# Dpy-19 like C-mannosyltransferase 1 (DPY19L1) in Sus scrofa [A0A480QR74]

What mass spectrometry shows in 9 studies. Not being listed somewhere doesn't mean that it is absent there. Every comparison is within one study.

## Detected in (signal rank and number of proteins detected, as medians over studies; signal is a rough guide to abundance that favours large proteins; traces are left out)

pancreas [no. 2600 of 6900 (1 study)]
anterior pituitary cells [no. 3100 of 6400 (1 study)]
liver [no. 3000 of 5600 (1 study)]
longissimus dorsi muscle [no. 3100 of 5100 (1 study)]
endometrium [no. 3300 of 5100 (1 study)]
lung [no. 3800 of 6100 (1 study)]
pituitary gland [no. 4300 of 6400 (1 study)]
pancreatic ductal organoids [no. 5600 of 8300 (1 study)]

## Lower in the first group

backfat of Ningxiang barrow pigs; 360 days vs 60 days of age: 1.7× (n=3)